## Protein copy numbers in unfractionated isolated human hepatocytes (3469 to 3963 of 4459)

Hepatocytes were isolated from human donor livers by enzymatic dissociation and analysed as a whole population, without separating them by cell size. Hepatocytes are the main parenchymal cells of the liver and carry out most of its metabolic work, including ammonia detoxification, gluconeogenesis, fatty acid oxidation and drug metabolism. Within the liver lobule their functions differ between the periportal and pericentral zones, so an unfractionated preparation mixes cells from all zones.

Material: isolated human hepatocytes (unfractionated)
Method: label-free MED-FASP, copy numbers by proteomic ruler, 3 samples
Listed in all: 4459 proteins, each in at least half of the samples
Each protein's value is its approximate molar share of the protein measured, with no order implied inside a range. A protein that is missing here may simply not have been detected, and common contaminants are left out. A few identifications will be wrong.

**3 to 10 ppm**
gene_name,description
AIF1,Allograft inflammatory factor 1
ATXN2,Ataxin-2
BORCS7,BLOC-1-related complex subunit 7
CAD,Multifunctional protein CAD
DCTPP1,dCTP pyrophosphatase 1
ETNPPL,Ethanolamine-phosphate phospho-lyase
GATB,"Glutamyl-tRNA(Gln) amidotransferase subunit B, mitochondrial"
METTL3,N(6)-adenosine-methyltransferase catalytic subunit METTL3
N4BP2L1,NEDD4-binding protein 2-like 1
NT5C3B,7-methylguanosine phosphate-specific 5'-nucleotidase
NUP133,Nuclear pore complex protein Nup133
POFUT2,GDP-fucose protein O-fucosyltransferase 2
PPME1,Protein phosphatase methylesterase 1
PSMG3,Proteasome assembly chaperone 3
RPF2,Ribosome production factor 2 homolog
SLC27A1,Long-chain fatty acid transport protein 1
TCAF1,TRPM8 channel-associated factor 1
WAPL,Wings apart-like protein homolog

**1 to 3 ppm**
symbol,protein
AAMP,Angio-associated migratory cell protein
ABCA8,ABC-type organic anion transporter ABCA8
ABCD1,ATP-binding cassette sub-family D member 1
ABCG8,ATP-binding cassette sub-family G member 8
ABHD12,Lysophosphatidylserine lipase ABHD12
ABHD17B,Alpha/beta hydrolase domain-containing protein 17B
ACOT7,Cytosolic acyl coenzyme A thioester hydrolase
ACSL4,Long-chain-fatty-acid--CoA ligase 4
ACTL6A,Actin-like protein 6A
ADISSP,Adipose-secreted signaling protein
AFG1L,AFG1-like ATPase
AGA,N(4)-(beta-N-acetylglucosaminyl)-L-asparaginase
AGAP3,"Arf-GAP with GTPase, ANK repeat and PH domain-containing protein 3"
AGFG2,Arf-GAP domain and FG repeat-containing protein 2
AIDA,"Axin interactor, dorsalization-associated protein"
AKTIP,AKT-interacting protein
ALAS1,"5-aminolevulinate synthase, non-specific, mitochondrial"
ALDH3A1,"Aldehyde dehydrogenase, dimeric NADP-preferring"
ALG1,Chitobiosyldiphosphodolichol beta-mannosyltransferase
ALG10B/ALG10,"Dol-P-Glc:Glc(2)Man(9)GlcNAc(2)-PP-Dol alpha-1,2-glucosyltransferase"
ALG11,"GDP-Man:Man(3)GlcNAc(2)-PP-Dol alpha-1,2-mannosyltransferase"
ALG9,"Alpha-1,2-mannosyltransferase ALG9"
ALS2,Alsin
AMN,Protein amnionless
ANKMY2,Ankyrin repeat and MYND domain-containing protein 2
ANKRD13A,Ankyrin repeat domain-containing protein 13A
ANKRD28,Serine/threonine-protein phosphatase 6 regulatory ankyrin repeat subunit A
AOC3,Amine oxidase [copper-containing] 3
AP3M1,AP-3 complex subunit mu-1
APOA5,Apolipoprotein A-V
APPL2,DCC-interacting protein 13-beta
ARHGAP17,Rho GTPase-activating protein 17
ARHGEF12,Rho guanine nucleotide exchange factor 12
ARHGEF40,Rho guanine nucleotide exchange factor 40
ARHGEF7,Rho guanine nucleotide exchange factor 7
ARPIN,Arpin
ARRB1,Beta-arrestin-1
ARVCF,Splicing regulator ARVCF
ASCC2,Activating signal cointegrator 1 complex subunit 2
ASCC3,Activating signal cointegrator 1 complex subunit 3
ASF1A,Histone chaperone ASF1A
ASH2L,Set1/Ash2 histone methyltransferase complex subunit ASH2
ASPA,Aspartoacylase
ATG5,Autophagy protein 5
ATRN,Attractin
ATXN2L,Ataxin-2-like protein
AVL9,Late secretory pathway protein AVL9 homolog
AZU1,Azurocidin
B4GALT1,"Beta-1,4-galactosyltransferase 1"
BABAM2,BRISC and BRCA1-A complex member 2
BAG5,BAG family molecular chaperone regulator 5
BCAS3,BCAS3 microtubule associated cell migration factor
BGN,Biglycan
BOP1,Ribosome biogenesis protein BOP1
BORCS5,BLOC-1-related complex subunit 5
BORCS6,BLOC-1-related complex subunit 6
BRD4,Bromodomain-containing protein 4
BSCL2,Seipin
BSDC1,BSD domain-containing protein 1
BTN3A3/BTN3A2/BTN3A1,Butyrophilin subfamily 3 member A3
C17orf75,Protein Njmu-R1
C2,Complement C2
C4A,Complement C4-A
C6,Complement component C6
CAMK1D,Calcium/calmodulin-dependent protein kinase type 1D
CAMSAP3,Calmodulin-regulated spectrin-associated protein 3
CASP8,Caspase-8
CBX1,Chromobox protein homolog 1
CC2D1A,Coiled-coil and C2 domain-containing protein 1A
CCDC93,Coiled-coil domain-containing protein 93
CD46,Membrane cofactor protein
CDC42BPB,Serine/threonine-protein kinase MRCK beta
CDC42EP1,Cdc42 effector protein 1
CDK2/CDK3,Cyclin-dependent kinase 2
CERT1,Ceramide transfer protein
CHD4,Chromodomain-helicase-DNA-binding protein 4
CHST13,Carbohydrate sulfotransferase 13
CKAP5,Cytoskeleton-associated protein 5
CLEC4G,C-type lectin domain family 4 member G
CMYA5,Cardiomyopathy-associated protein 5
CNNM3,Metal transporter CNNM3
CNOT1,CCR4-NOT transcription complex subunit 1
CNOT10,CCR4-NOT transcription complex subunit 10
COBL,Protein cordon-bleu
COG4,Conserved oligomeric Golgi complex subunit 4
COG5,Conserved oligomeric Golgi complex subunit 5
COG6,Conserved oligomeric Golgi complex subunit 6
COG8,Conserved oligomeric Golgi complex subunit 8
COIL,Coilin
COPG2,Coatomer subunit gamma-2
CORO1A,Coronin-1A
CPN2,Carboxypeptidase N subunit 2
CPSF3,Cleavage and polyadenylation specificity factor subunit 3
CSTF3,Cleavage stimulation factor subunit 3
CTNNA2,Catenin alpha-2
CYBB,NADPH oxidase 2
CYP4F8,Cytochrome P450 4F8
CYRIB,CYFIP-related Rac1 interactor B
DAG1,Dystroglycan 1
DCAF7,DDB1- and CUL4-associated factor 7
DDB2,DNA damage-binding protein 2
DDX10,Probable ATP-dependent RNA helicase DDX10
DDX27,Probable ATP-dependent RNA helicase DDX27
DDX28,Probable ATP-dependent RNA helicase DDX28
DDX41,Probable ATP-dependent RNA helicase DDX41
DDX56,Probable ATP-dependent RNA helicase DDX56
DIP2B,Disco-interacting protein 2 homolog B
DIS3,Exosome complex exonuclease RRP44
DMTN,Dematin
DNAJC13,DnaJ homolog subfamily C member 13
DNAJC30,"DnaJ homolog subfamily C member 30, mitochondrial"
DTD1,D-aminoacyl-tRNA deacylase 1
DYNC1LI1,Cytoplasmic dynein 1 light intermediate chain 1
ECE1,Endothelin-converting enzyme 1
EFL1,Elongation factor-like GTPase 1
ELAC2,Zinc phosphodiesterase ELAC protein 2
ELMO1,Engulfment and cell motility protein 1
ELOA,Elongin-A
ELP1,Elongator complex protein 1
ELP2,Elongator complex protein 2
ERCC2,General transcription and DNA repair factor IIH helicase subunit XPD
ERLEC1,Endoplasmic reticulum lectin 1
ERO1B,ERO1-like protein beta
EXOC3,Exocyst complex component 3
EXOC5,Exocyst complex component 5
EXOSC2,Exosome complex component RRP4
F11,Coagulation factor XI
FADD,FAS-associated death domain protein
FAF1,FAS-associated factor 1
FAM20B,Glycosaminoglycan xylosylkinase
FAM83H,Protein FAM83H
FARP2,"FERM, ARHGEF and pleckstrin domain-containing protein 2"
FBXO3,F-box only protein 3
FBXO4,F-box only protein 4
FBXO7,F-box only protein 7
FDX2,"Ferredoxin-2, mitochondrial"
FEN1,Flap endonuclease 1
FOLH1/FOLH1B,Glutamate carboxypeptidase 2
FPGS,"Folylpolyglutamate synthase, mitochondrial"
FPGT/TNNI3K,Fucose-1-phosphate guanylyltransferase
FRK,Tyrosine-protein kinase FRK
FRRS1,Ferric-chelate reductase 1
FTO,Alpha-ketoglutarate-dependent dioxygenase FTO
FTSJ3,pre-rRNA 2'-O-ribose RNA methyltransferase FTSJ3
G6PD,Glucose-6-phosphate 1-dehydrogenase
GALNT1,Polypeptide N-acetylgalactosaminyltransferase 1
GAPVD1,GTPase-activating protein and VPS9 domain-containing protein 1
GDAP1,Ganglioside-induced differentiation-associated protein 1
GGA1,ADP-ribosylation factor-binding protein GGA1
GGT7,Glutathione hydrolase 7
GID8,Glucose-induced degradation protein 8 homolog
GLOD5,Glyoxalase domain-containing protein 5
GLT8D1,Glycosyltransferase 8 domain-containing protein 1
GNPDA1,Glucosamine-6-phosphate deaminase 1
GOLGB1,Golgin subfamily B member 1
GOPC,Golgi-associated PDZ and coiled-coil motif-containing protein
GPAA1,GPI-anchor transamidase component GPAA1
GPAT3,Glycerol-3-phosphate acyltransferase 3
GPN1,GPN-loop GTPase 1
GPNMB,Transmembrane glycoprotein NMB
GPRC5C,G-protein coupled receptor family C group 5 member C
GRIPAP1,GRIP1-associated protein 1
GRN,Progranulin
GRTP1,Growth hormone-regulated TBC protein 1
GSN,Gelsolin
GTPBP4,GTP-binding protein 4
GXYLT1,Glucoside xylosyltransferase 1
HABP2,Factor VII-activating protease
HAT1,Histone acetyltransferase type B catalytic subunit
HCFC1,Host cell factor 1
HCLS1,Hematopoietic lineage cell-specific protein
HDAC10,Polyamine deacetylase HDAC10
HEPACAM,Hepatic and glial cell adhesion molecule
HERPUD1,Homocysteine-responsive endoplasmic reticulum-resident ubiquitin-like domain member 1 protein
HEXIM1,Protein HEXIM1
HIP1R,Huntingtin-interacting protein 1-related protein
HNF4A,Hepatocyte nuclear factor 4-alpha
HOOK2,Protein Hook homolog 2
HTATSF1,17S U2 SnRNP complex component HTATSF1
HYAL1,Hyaluronidase-1
IDUA,Alpha-L-iduronidase
IFIT2,Interferon-induced protein with tetratricopeptide repeats 2
IFIT5,Interferon-induced protein with tetratricopeptide repeats 5
IGF2R,Cation-independent mannose-6-phosphate receptor
IGFBP2,Insulin-like growth factor-binding protein 2
IGHM,Immunoglobulin heavy constant mu
IGKV1D-33/IGKV1-33/IGKV1-17/…,Immunoglobulin kappa variable 1D-33
IK,Protein Red
ILKAP,Integrin-linked kinase-associated serine/threonine phosphatase 2C
IMP3,U3 small nucleolar ribonucleoprotein protein IMP3
INHBC,Inhibin beta C chain
INSR,Insulin receptor
IRF6,Interferon regulatory factor 6
ITPK1,Inositol-tetrakisphosphate 1-kinase
ITSN1,Intersectin-1
JMJD7,Bifunctional peptidase and (3S)-lysyl hydroxylase JMJD7
KANK2,KN motif and ankyrin repeat domain-containing protein 2
KAT8,Histone acetyltransferase KAT8
KCTD12,BTB/POZ domain-containing protein KCTD12
KDM1A,Lysine-specific histone demethylase 1A
KHDRBS3,"KH domain-containing, RNA-binding, signal transduction-associated protein 3"
KIAA0319L,Dyslexia-associated protein KIAA0319-like protein
KLKB1,Plasma kallikrein
KRR1,KRR1 small subunit processome component homolog
LAMA5,Laminin subunit alpha-5
LAMB2,Laminin subunit beta-2
LARP4,La-related protein 4
LARP7,La-related protein 7
LAS1L,Ribosomal biogenesis protein LAS1L
LCAT,Phosphatidylcholine-sterol acyltransferase
LDLR,Low-density lipoprotein receptor
LGALS8,Galectin-8
LIMA1,LIM domain and actin-binding protein 1
LRATD2,Protein LRATD2
LRRC41,Leucine-rich repeat-containing protein 41
LRRC57,Leucine-rich repeat-containing protein 57
LRSAM1,E3 ubiquitin-protein ligase LRSAM1
LSM12,Protein LSM12
LY75/CD302,Lymphocyte antigen 75
LYAR,Cell growth-regulating nucleolar protein
LYST,Lysosomal-trafficking regulator
MAN1A2,"Mannosyl-oligosaccharide 1,2-alpha-mannosidase IB"
MAPK9,Mitogen-activated protein kinase 9
MARCKSL1,MARCKS-related protein
MBLAC1,Metallo-beta-lactamase domain-containing protein 1
MBOAT7,Membrane-bound acylglycerophosphatidylinositol O-acyltransferase MBOAT7
MCL1,Induced myeloid leukemia cell differentiation protein Mcl-1
ME2,"NAD-dependent malic enzyme, mitochondrial"
METAP1D,"Methionine aminopeptidase 1D, mitochondrial"
MLST8,Target of rapamycin complex subunit LST8
MOCS1,Molybdenum cofactor biosynthesis protein 1
MON1B,Vacuolar fusion protein MON1 homolog B
MPG,DNA-3-methyladenine glycosylase
MRE11,Double-strand break repair protein MRE11
MRM2,"rRNA methyltransferase 2, mitochondrial"
MRPS18B,Small ribosomal subunit protein mS40
MRTO4,mRNA turnover protein 4 homolog
MSTO1,Protein misato homolog 1
MTFMT,"Methionyl-tRNA formyltransferase, mitochondrial"
MTIF3,"Translation initiation factor IF-3, mitochondrial"
MTMR10,Myotubularin-related protein 10
MTOR,Serine/threonine-protein kinase mTOR
MTPAP,"Poly(A) RNA polymerase, mitochondrial"
MYO1E,Unconventional myosin-Ie
MYO5B,Unconventional myosin-Vb
MYO7A,Unconventional myosin-VIIa
NAT10,RNA cytidine acetyltransferase
NDUFAF5,"Arginine-hydroxylase NDUFAF5, mitochondrial"
NEDD4,E3 ubiquitin-protein ligase NEDD4
NELFB,Negative elongation factor B
NFKB1,Nuclear factor NF-kappa-B p105 subunit
NFKBIB,NF-kappa-B inhibitor beta
NGEF,Ephexin-1
NIFK,MKI67 FHA domain-interacting nucleolar phosphoprotein
NMD3,60S ribosomal export protein NMD3
NOC2L,Nucleolar complex protein 2 homolog
NOL7,U3 small nucleolar RNA-associated protein NOL7
NOP2,28S rRNA (cytosine(4447)-C(5))-methyltransferase
NR2F6,Nuclear receptor subfamily 2 group F member 6
NSUN6,tRNA (cytosine(72)-C(5))-methyltransferase NSUN6
NT5DC3,5'-nucleotidase domain-containing protein 3
NUDCD3,NudC domain-containing protein 3
NUDT7,Peroxisomal coenzyme A diphosphatase NUDT7
NUMB,Protein numb homolog
NUP107,Nuclear pore complex protein Nup107
NUP153,Nuclear pore complex protein Nup153
NUP160,Nuclear pore complex protein Nup160
NUP54,Nucleoporin p54
NUP58,Nucleoporin p58/p45
NUP98,Nuclear pore complex protein Nup98-Nup96
OAS3,2'-5'-oligoadenylate synthase 3
OGFOD2,2-oxoglutarate and iron-dependent oxygenase domain-containing protein 2
OGT,UDP-N-acetylglucosamine--peptide N-acetylglucosaminyltransferase 110 kDa subunit
OSBPL11,Oxysterol-binding protein-related protein 11
OSBPL9,Oxysterol-binding protein-related protein 9
OXR1,Oxidation resistance protein 1
PAIP2,Polyadenylate-binding protein-interacting protein 2
PALS2,Protein PALS2
PANK1,Pantothenate kinase 1
PARP12,Protein mono-ADP-ribosyltransferase PARP12
PCID2,PCI domain-containing protein 2
PDK1,"[Pyruvate dehydrogenase (acetyl-transferring)] kinase isozyme 1, mitochondrial"
PDS5B,Sister chromatid cohesion protein PDS5 homolog B
PELO,Protein pelota homolog
PEX26,Peroxisome assembly protein 26
PI4K2A,Phosphatidylinositol 4-kinase type 2-alpha
PID1,"PTB-containing, cubilin and LRP1-interacting protein"
PIGS,GPI-anchor transamidase component PIGS
PIGU,GPI-anchor transamidase component PIGU
PIK3R1,Phosphatidylinositol 3-kinase regulatory subunit alpha
PIP4K2B,Phosphatidylinositol 5-phosphate 4-kinase type-2 beta
PISD,"Phosphatidylserine decarboxylase proenzyme, mitochondrial"
PKN2,Serine/threonine-protein kinase N2
PKP4,Plakophilin-4
PLEKHF1,Pleckstrin homology domain-containing family F member 1
PLPP3,Phospholipid phosphatase 3
PLPP6,Polyisoprenoid diphosphate/phosphate phosphohydrolase PLPP6
PLXNB1,Plexin-B1
POGLUT3,Protein O-glucosyltransferase 3
POLR2B,DNA-directed RNA polymerase II subunit RPB2
POLR2J3/POLR2J2/POLR2J,DNA-directed RNA polymerase II subunit RPB11-b2
PPIC,Peptidyl-prolyl cis-trans isomerase C
PPM1G,Protein phosphatase 1G
PPM1K,Protein phosphatase Mn(2+)-dependent 1K
PPP4R3A,Serine/threonine-protein phosphatase 4 regulatory subunit 3A
PPP6R3,Serine/threonine-protein phosphatase 6 regulatory subunit 3
PRG4,Proteoglycan 4
PRKACB,cAMP-dependent protein kinase catalytic subunit beta
PROC,Vitamin K-dependent protein C
PRODH,"Proline dehydrogenase 1, mitochondrial"
PROX1,Prospero homeobox protein 1
PRUNE1,Exopolyphosphatase PRUNE1
PRXL2B,Prostamide/prostaglandin F synthase
PSEN2,Presenilin-2
PTDSS2,Phosphatidylserine synthase 2
PTPN1,Tyrosine-protein phosphatase non-receptor type 1
PTPN23,Tyrosine-protein phosphatase non-receptor type 23
PTPN6,Tyrosine-protein phosphatase non-receptor type 6
PTTG1IP,Pituitary tumor-transforming gene 1 protein-interacting protein
PUM2,Pumilio homolog 2
PVR,Poliovirus receptor
PXN,Paxillin
QRSL1,"Glutamyl-tRNA(Gln) amidotransferase subunit A, mitochondrial"
RAB3GAP1,Rab3 GTPase-activating protein catalytic subunit
RAB4B,Ras-related protein Rab-4B
RAD21,Double-strand-break repair protein rad21 homolog
RALBP1,RalA-binding protein 1
RANBP2,E3 SUMO-protein ligase RanBP2
RARS2,"Probable arginine--tRNA ligase, mitochondrial"
RBFOX2,RNA binding protein fox-1 homolog 2
RBM12,RNA-binding protein 12
RBM17,Splicing factor 45
RBM22,Pre-mRNA-splicing factor RBM22
RBM4,RNA-binding protein 4
RFC5,Replication factor C subunit 5
RIGI,Antiviral innate immune response receptor RIG-I
RIPK1,Receptor-interacting serine/threonine-protein kinase 1
RNF213,E3 ubiquitin-protein ligase RNF213
ROCK1,Rho-associated protein kinase 1
ROCK2,Rho-associated protein kinase 2
RPP38,Ribonuclease P protein subunit p38
RRM2B,Ribonucleoside-diphosphate reductase subunit M2 B
RRP9,U3 small nucleolar RNA-interacting protein 2
RTKN,Rhotekin
RUFY1,RUN and FYVE domain-containing protein 1
RWDD4,RWD domain-containing protein 4
S100A12,Protein S100-A12
SARAF,Store-operated calcium entry-associated regulatory factor
SART1,U4/U6.U5 tri-snRNP-associated protein 1
SCD,Stearoyl-CoA desaturase
SCFD2,Sec1 family domain-containing protein 2
SDCBP,Syntenin-1
SENP8,Sentrin-specific protease 8
SERPINA11,Serpin A11
SERPINF1,Pigment epithelium-derived factor
SH3GLB1,Endophilin-B1
SHC1/SHC2,SHC-transforming protein 1
SKIC2,Superkiller complex protein 2
SLC17A5,Sialin
SLC25A44,Solute carrier family 25 member 44
SLC30A9,"Proton-coupled zinc antiporter SLC30A9, mitochondrial"
SLC39A5,Zinc transporter ZIP5
SLC3A2,Amino acid transporter heavy chain SLC3A2
SLC43A3,Equilibrative nucleobase transporter 1
SLC44A1,Choline transporter-like protein 1
SLC47A1,Multidrug and toxin extrusion protein 1
SLK,STE20-like serine/threonine-protein kinase
SLTM,SAFB-like transcription modulator
SMAD2,Mothers against decapentaplegic homolog 2
SMARCA2,SWI/SNF-related matrix-associated actin-dependent regulator of chromatin subfamily A member 2
SMARCB1,SWI/SNF-related matrix-associated actin-dependent regulator of chromatin subfamily B member 1
SMARCC2,SWI/SNF complex subunit SMARCC2
SMARCE1,SWI/SNF-related matrix-associated actin-dependent regulator of chromatin subfamily E member 1
SMPD1,Sphingomyelin phosphodiesterase
SMPD4,Sphingomyelin phosphodiesterase 4
SMYD5,Protein-lysine N-trimethyltransferase SMYD5
SNX18,Sorting nexin-18
SNX27,Sorting nexin-27
SON,Protein SON
SORL1,Sortilin-related receptor
SP100,Nuclear autoantigen Sp-100
SPATC1L,Speriolin-like protein
SPG21,Maspardin
SPNS1,Protein spinster homolog 1
SPTLC1,Serine palmitoyltransferase 1
SRBD1,S1 RNA-binding domain-containing protein 1
SRPK1/SRPK2,SRSF protein kinase 1
SRRM1,Serine/arginine repetitive matrix protein 1
SRXN1,Sulfiredoxin-1
SSRP1,FACT complex subunit SSRP1
STAMBP,STAM-binding protein
STARD7,"StAR-related lipid transfer protein 7, mitochondrial"
STK24,Serine/threonine-protein kinase 24
STX7,Syntaxin-7
SUPT5H,Transcription elongation factor SPT5
SURF6,Surfeit locus protein 6
SYBU,Syntabulin
SYTL4,Synaptotagmin-like protein 4
TAOK3,Serine/threonine-protein kinase TAO3
TAP1,Antigen peptide transporter 1
TBC1D13,TBC1 domain family member 13
TBC1D8B,TBC1 domain family member 8B
TBCE,Tubulin-specific chaperone E
TBL1XR1,F-box-like/WD repeat-containing protein TBL1XR1
TCERG1,Transcription elongation regulator 1
TDO2,"Tryptophan 2,3-dioxygenase"
TERF2,Telomeric repeat-binding factor 2
TERF2IP,Telomeric repeat-binding factor 2-interacting protein 1
TES,Testin
TFRC,Transferrin receptor protein 1
THNSL2,Threonine synthase-like 2
THOC1,THO complex subunit 1
THOC6,THO complex subunit 6
THTPA,Thiamine-triphosphatase
THUMPD3,tRNA (guanine(6)-N(2))-methyltransferase THUMP3
TIMM22,Mitochondrial import inner membrane translocase subunit Tim22
TMEM143,Transmembrane protein 143
TMEM147,BOS complex subunit TMEM147
TMEM175,Endosomal/lysosomal proton channel TMEM175
TMEM245,Transmembrane protein 245
TMEM38B,Trimeric intracellular cation channel type B
TMEM47,Transmembrane protein 47
TMEM63B,Mechanosensitive cation channel TMEM63B
TMEM68,DGAT1/2-independent enzyme synthesizing storage lipids
TMLHE,"Trimethyllysine dioxygenase, mitochondrial"
TMTC3,Protein O-mannosyl-transferase TMTC3
TNPO2,Transportin-2
TNS3,Tensin-3
TPK1,Thiamine pyrophosphokinase 1
TRABD,TraB domain-containing protein
TRAM2,Translocating chain-associated membrane protein 2
TRIM26,Tripartite motif-containing protein 26
TRIM56,E3 ubiquitin-protein ligase TRIM56
TRMT61B,"tRNA (adenine(58)-N(1))-methyltransferase, mitochondrial"
TRNT1,"CCA tRNA nucleotidyltransferase 1, mitochondrial"
TTC1,Tetratricopeptide repeat protein 1
TTC19,"Tetratricopeptide repeat protein 19, mitochondrial"
TTC39B,Tetratricopeptide repeat protein 39B
TUBG1/TUBG2,Tubulin gamma-1 chain
TUT1,Speckle targeted PIP5K1A-regulated poly(A) polymerase
TXNDC11,Thioredoxin domain-containing protein 11
TXNDC15,Thioredoxin domain-containing protein 15
TYSND1,Peroxisomal leader peptide-processing protease
UBAP2L,Ubiquitin-associated protein 2-like
UBE2J1,Ubiquitin-conjugating enzyme E2 J1
UBE2L6,Ubiquitin/ISG15-conjugating enzyme E2 L6
UBE3C,Ubiquitin-protein ligase E3C
UBFD1,Ubiquitin domain-containing protein UBFD1
UBQLN4,Ubiquilin-4
UCK1,Uridine-cytidine kinase 1
UGT3A1,UDP-glucuronosyltransferase 3A1
USP10,Ubiquitin carboxyl-terminal hydrolase 10
USP24,Ubiquitin carboxyl-terminal hydrolase 24
USP30,Ubiquitin carboxyl-terminal hydrolase 30
USP39,Ubiquitin carboxyl-terminal hydrolase 39
UTP3,Something about silencing protein 10
UTRN,Utrophin
VPS33A,Vacuolar protein sorting-associated protein 33A
VPS33B,Vacuolar protein sorting-associated protein 33B
VPS51,Vacuolar protein sorting-associated protein 51 homolog
WASF2,Actin-binding protein WASF2
WASHC2C/WASHC2A,WASH complex subunit 2C
WASHC3,WASH complex subunit 3
WDR43,WD repeat-containing protein 43
WDR81,WD repeat-containing protein 81
WIPI2,WD repeat domain phosphoinositide-interacting protein 2
WNK1,Serine/threonine-protein kinase WNK1
WRNIP1,ATPase WRNIP1
YAP1,Transcriptional coactivator YAP1
YIPF6,Protein YIPF6
ZBTB20,Zinc finger and BTB domain-containing protein 20
ZC3H14,Zinc finger CCCH domain-containing protein 14
ZC3H18,Zinc finger CCCH domain-containing protein 18
ZCCHC8,Zinc finger CCHC domain-containing protein 8
ZNF407,Zinc finger protein 407
ZNF598,E3 ubiquitin-protein ligase ZNF598
ZYX,Zyxin